## Clostridioides difficile CD630_17170 – DUF917 domain-containing protein [Q186S6]

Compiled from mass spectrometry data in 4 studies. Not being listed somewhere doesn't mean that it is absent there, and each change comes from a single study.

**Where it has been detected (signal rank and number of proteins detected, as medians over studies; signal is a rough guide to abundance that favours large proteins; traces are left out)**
cultured cells (Clostridioides difficile with Agathobacter rectalis)	rank 240 of 1700 (1 study)
cultured cells	rank 470 of 1600 (3 studies, 460 to 530)

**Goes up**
co-culture with Agathobacter rectalis vs mono-culture [Clostridioides difficile 630 grown anaerobically in mGAM medium]: 2.2x (n=4)

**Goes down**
spores vs vegetative cells [spores of Clostridioides difficile 630 vs vegetative cells of Clostridioides difficile 630 grown in culture]: 14x (n=3)